## STEEP1 (STING ER exit protein) in Homo sapiens (entries 1 to 170 of 340)

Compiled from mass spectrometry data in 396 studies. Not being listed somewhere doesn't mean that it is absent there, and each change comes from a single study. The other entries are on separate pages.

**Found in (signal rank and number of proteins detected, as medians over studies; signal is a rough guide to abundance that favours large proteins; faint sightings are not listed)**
- QBI-293 cells; rank 1200 of 7000 (1 study)
- Mast97 cells; rank 1800 of 8700 (1 study)
- Flp-In T-REx 293 cells; rank 1800 of 8300 (1 study)
- neurons; rank 1600 of 5800 (1 study)
- MAST109 cells; rank 2100 of 8700 (1 study)
- T-REx-293 cells; rank 2100 of 8900 (1 study)
- double-positive cells; rank 1800 of 5800 (1 study)
- OCI-Ly1 cells; rank 2200 of 7900 (1 study)
- Flp-In 293 cells; rank 2300 of 7700 (1 study)
- KCNR cells; rank 2400 of 8700 (1 study)
- JJN-3 cells; rank 2400 of 8400 (1 study)
- NCI-H929 cells; rank 2500 of 8500 (1 study)
- T-ALL cells; rank 2400 of 7500 (1 study)
- RC-K8 cells; rank 2400 of 7800 (1 study)
- MOLT-4 cells; rank 2100 of 5600 (2 studies, 1900 to 2300)
- HCT-15 cells; rank 2100 of 5400 (1 study)
- skin tumor; rank 2300 of 6500 (1 study)
- KMS-34 cells; rank 2000 of 4700 (1 study)
- KBM-7 cells; rank 2700 of 7500 (1 study)
- trophectoderm-like cells; rank 2900 of 8600 (1 study)
- MM.1S cells; rank 2600 of 6900 (4 studies, 2100 to 3300)
- SK-BR-3 cells; rank 2400 of 5700 (2 studies, 1800 to 3000)
- T2 cells; rank 2200 of 4700 (1 study)
- TIG-3 cells; rank 2600 of 6700 (1 study)
- MDA-MB-231-LM2 cells; rank 2400 of 5600 (1 study)
- HEK293T cells; rank 2500 of 6200 (31 studies, middle half 2000 to 3300)
- HEK293 Flp-In cells; rank 3000 of 8400 (1 study)
- OPM-2 cells; rank 2900 of 8100 (1 study)
- lymphoma cell lines; rank 3100 of 9100 (1 study)
- MEG-01 cells; rank 2900 of 7400 (1 study)
- HAP1 cells; rank 2800 of 7100 (9 studies, middle half 2200 to 3200)
- PANC-1 cells; rank 2900 of 7800 (3 studies, 2500 to 3700)
- colorectal tumor; rank 3400 of 10000 (1 study)
- HaCaT cells (Homo sapiens with Human alphaherpesvirus 1); rank 2600 of 5800 (1 study)
- telencephalic organoids; rank 2600 of 5900 (1 study)
- RPMI-8226 cells; rank 2700 of 6200 (2 studies, 2200 to 3200)
- HEK293 cells; rank 2900 of 7100 (30 studies, middle half 2100 to 3600)
- A549-ACE2 cells; rank 2700 of 5700 (2 studies, 2600 to 2700)
- neural progenitor cells; rank 3100 of 7300 (3 studies, 1600 to 4100)
- CD34+ hematopoietic stem/progenitor cells; rank 3000 of 7000 (1 study)
- SUM159PT cells; rank 2800 of 6000 (4 studies, 1800 to 3500)
- K029A cells; rank 2900 of 6300 (1 study)
- K562 cells; rank 3100 of 7200 (12 studies, middle half 2300 to 4100)
- AsPC-1 cells; rank 3000 of 6700 (1 study)
- EA.hy926 cells; rank 3300 of 7900 (2 studies, 3100 to 3400)
- A549-ACE2 cells (Homo sapiens with Severe acute respiratory syndrome coronavirus 2); rank 2800 of 5700 (2 studies, 2800 to 2900)
- VL-17A cells; rank 2900 of 6100 (1 study)
- SK-N-BE(2)-C cells; rank 2600 of 4700 (1 study)
- NCI-H292 cells; rank 2900 of 6000 (1 study)
- A549 cells (Homo sapiens with Influenza A virus); rank 3600 of 8800 (2 studies, 2900 to 4300)
- Kasumi-1 cells; rank 2600 of 4500 (1 study)
- 1BR3-hTERT cells; rank 3300 of 7400 (1 study)
- T47D cells; rank 2900 of 5600 (1 study)
- SNU-C5 cells (Homo sapiens with Escherichia coli); rank 3700 of 9100 (1 study)
- SNU-C5 cells; rank 3400 of 8000 (1 study)
- GSC456 glioblastoma stem cells; rank 3200 of 7000 (1 study)
- DAOY cells; rank 3200 of 7000 (1 study)
- MDA-MB-468 cells; rank 3500 of 8200 (2 studies, 2600 to 4400)
- SW480 cells; rank 3300 of 6900 (7 studies, 2100 to 5000)
- Jurkat cells; rank 3400 of 7500 (8 studies, middle half 3300 to 3800)
- cervical squamous cell carcinoma cells; rank 3200 of 6300 (1 study)
- mobilized peripheral blood CD34+ cells; rank 3600 of 8300 (1 study)
- NCI-H660 cells; rank 3900 of 9500 (1 study)
- SK-N-BE(2) cells; rank 3500 of 7600 (1 study)
- SH-SY5Y cells; rank 3600 of 8000 (10 studies, middle half 3400 to 4000)
- NCI-H1975 cells; rank 3600 of 7900 (1 study)
- MIA PaCa-2 cells; rank 3400 of 6800 (5 studies, 2600 to 3700)
- LP-1 cells; rank 3700 of 8100 (1 study)
- iPSC-derived microglia; rank 3300 of 6500 (1 study)
- MCF10A cells; rank 3600 of 7500 (2 studies, 3100 to 4000)
- tumor; rank 3300 of 6200 (1 study)
- 293T cells (Homo sapiens with Severe acute respiratory syndrome coronavirus 2); rank 3600 of 7600 (1 study)
- luminal progenitor cells; rank 3200 of 5800 (1 study)
- embryonic stem cells; rank 3900 of 9000 (3 studies, 3500 to 4300)
- 293T cells; rank 3600 of 7600 (1 study)
- Ramos cells; rank 2800 of 4500 (1 study)
- cerebral organoids; rank 3600 of 7300 (2 studies, 3200 to 4000)
- THP-1 cells; rank 3300 of 6200 (6 studies, 2500 to 3800)
- colon cancer cells; rank 3300 of 6100 (1 study)
- MV4-11 cells; rank 3500 of 7000 (4 studies, 2900 to 3900)
- THP-1 macrophages; rank 2900 of 4800 (1 study)
- HMC3 cells; rank 3800 of 8100 (2 studies, 3400 to 4200)
- MFM223 and MDA-MB-231 cells; rank 3500 of 6900 (1 study)
- CD4+ T cells; rank 3700 of 7700 (2 studies, 3500 to 4000)
- OECM-1 cells; rank 3500 of 6700 (1 study)
- A-498 cells; rank 3700 of 7400 (1 study)
- induced pluripotent stem cells; rank 3800 of 7900 (6 studies, 3400 to 5200)
- HFFF-TERT fibroblasts (Homo sapiens with Human betaherpesvirus 5); rank 3800 of 7800 (1 study)
- A431 cells; rank 3800 of 8000 (2 studies, 3600 to 4000)
- iPSC-derived macrophages; rank 4100 of 9100 (1 study)
- LNCaP AI cells; rank 3500 of 6700 (1 study)
- Ewing sarcoma cells; rank 3700 of 7300 (1 study)
- HCT116 cells; rank 3600 of 6700 (15 studies, middle half 2800 to 4000)
- Ishikawa cells; rank 3600 of 6800 (1 study)
- iPSC-derived midbrain progenitor cells; rank 3500 of 6700 (1 study)
- mesangial cells; rank 3600 of 6800 (1 study)
- neural stem cells; rank 4000 of 8400 (2 studies, 3400 to 4600)
- colorectal cancer organoids; rank 3400 of 6200 (1 study)
- SW620 cells; rank 3600 of 6800 (3 studies, 3300 to 4300)
- Calu-3 cells (Homo sapiens with Severe acute respiratory syndrome coronavirus 2); rank 3800 of 7400 (1 study)
- SCC13 cells; rank 2900 of 4400 (1 study)
- glioma stem cells; rank 4100 of 8500 (2 studies, 3900 to 4400)
- fibroblasts (Homo sapiens with Murine respirovirus); rank 3800 of 7300 (1 study)
- BE(2)-C cells; rank 3900 of 7400 (1 study)
- leukemic stem/progenitor cells; rank 4000 of 7800 (1 study)
- HK-2 cells (Homo sapiens with Severe acute respiratory syndrome coronavirus 2); rank 3000 of 4300 (1 study)
- ovarian clear cell carcinoma cells; rank 3500 of 6100 (1 study)
- RKO cells; rank 3800 of 7100 (4 studies, 3300 to 4300)
- A375 cells; rank 3900 of 7400 (6 studies, 1100 to 4900)
- MDA-MB-231 cells; rank 3700 of 6600 (9 studies, middle half 3300 to 4300)
- HT-1080 cells; rank 3700 of 6600 (4 studies, 2800 to 5400)
- AC16 cells (Homo sapiens with Severe acute respiratory syndrome coronavirus 2); rank 3000 of 4400 (1 study)
- U937 cells; rank 3600 of 6100 (4 studies, 2600 to 4500)
- GP2d cells; rank 3600 of 6200 (1 study)
- AC16 cells; rank 3700 of 6500 (2 studies, 3300 to 4100)
- fibroblasts (Homo sapiens with Human betaherpesvirus 5); rank 3800 of 6900 (1 study)
- KM12 cells; rank 3800 of 6700 (1 study)
- hESC-derived organoids; rank 3900 of 7200 (1 study)
- HL-60 cells; rank 3600 of 5900 (1 study)
- KM12L4a cells; rank 3500 of 5600 (1 study)
- A549 cells; rank 4100 of 7700 (12 studies, middle half 3500 to 4900)
- A549-hACE2 cells; rank 3800 of 6700 (1 study)
- BT-549 cells; rank 3700 of 6100 (2 studies, 3200 to 4100)
- LNCaP cells; rank 4200 of 7800 (2 studies, 3700 to 4600)
- Merkel cell carcinoma xenograft tumor (Homo sapiens with Mus musculus); rank 4900 of 11000 (1 study)
- dermal microvascular endothelial cells; rank 3900 of 6700 (2 studies, 3800 to 4000)
- cultured breast cell line; rank 4000 of 6900 (1 study)
- A673 cells; rank 3800 of 6300 (1 study)
- iPSC-derived cardiomyocytes; rank 5000 of 11000 (1 study)
- iPSC-derived neuronal cells; rank 4200 of 7600 (1 study)
- Huh7 cells (Homo sapiens with Severe acute respiratory syndrome coronavirus 2); rank 4200 of 7600 (1 study)
- NT2-D1 cells; rank 3300 of 4800 (1 study)
- A549-hACE2 cells (Homo sapiens with Severe acute respiratory syndrome coronavirus 2); rank 3900 of 6700 (1 study)
- Panc 10.05 cells; rank 3600 of 5500 (1 study)
- pluripotent stem cells; rank 3600 of 5600 (1 study)
- SW1990 cells; rank 4000 of 7000 (1 study)
- mesenchymal stem cells; rank 3800 of 6300 (1 study)
- NCI-H1568 cells; rank 4100 of 7200 (1 study)
- A2780 cells; rank 4300 of 7600 (2 studies, 3600 to 4900)
- retinal pigment epithelium; rank 4100 of 7100 (1 study)
- MD55A3 cells; rank 4300 of 7700 (1 study)
- UM-UC-3 cells; rank 3500 of 5200 (1 study)
- LM2 cells; rank 4200 of 7400 (1 study)
- KM12C cells; rank 4100 of 6800 (1 study)
- KYSE-270 cells; rank 4500 of 8300 (1 study)
- EBC-1 cells; rank 4200 of 7100 (1 study)
- fibroblasts; rank 4200 of 7000 (2 studies, 3900 to 4500)
- MCF-7 cells; rank 4400 of 7800 (11 studies, middle half 3300 to 4900)
- H460 cells; rank 4100 of 6500 (1 study)
- peripheral blood mononuclear cells; rank 3900 of 5900 (1 study)
- pancreatic neuroendocrine neoplasm; rank 4200 of 7000 (1 study)
- NCI-H2030 cells; rank 4500 of 7900 (1 study)
- A549 cells (Homo sapiens with Simian adenovirus Y25 with Severe acute respiratory syndrome coronavirus 2); rank 4000 of 6400 (1 study)
- HepG2 cells; rank 4500 of 7900 (8 studies, middle half 4400 to 4800)
- HFFF2 cells; rank 4200 of 6700 (1 study)
- U2OS cells; rank 4500 of 7600 (7 studies, 3000 to 5000)
- HFFF2 cells (Homo sapiens with Human betaherpesvirus 5); rank 4200 of 6800 (1 study)
- PC-3 cells; rank 4500 of 7500 (4 studies, 3400 to 4700)
- DLD-1 cells; rank 4500 of 7800 (4 studies, 1700 to 4600)
- fibroblasts (Homo sapiens with human cytomegalovirus); rank 4200 of 6600 (1 study)
- BT-474 cells; rank 4500 of 7700 (2 studies, 3400 to 5700)
- cancer cell lines; rank 4300 of 6900 (2 studies)
- PL-21 cells; rank 3900 of 5700 (1 study)
- cultured cancer cells; rank 4700 of 8300 (1 study)
- HEL cells; rank 3800 of 5500 (1 study)
- Huh7 cells; rank 4500 of 7600 (7 studies, 2800 to 5800)
- MCF7 and T47D cells; rank 4500 of 7400 (1 study)
- A549 cells (Homo sapiens with Human adenovirus C serotype 5); rank 3900 of 5600 (1 study)
- glioblastoma cells; rank 4900 of 8700 (2 studies, 3100 to 6600)
- SK-MEL-2 cells; rank 4700 of 8000 (1 study)